# Daphnia magna APZ42_029563, Endoplasmic reticulum resident protein

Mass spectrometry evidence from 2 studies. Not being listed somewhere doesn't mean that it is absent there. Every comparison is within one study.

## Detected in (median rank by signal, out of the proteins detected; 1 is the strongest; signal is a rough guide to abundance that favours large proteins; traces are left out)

• gut; rank 750 of 5000 (1 study)
• whole body; rank 820 of 4400 (1 study)
• whole organism; rank 1000 of 2300 (1 study)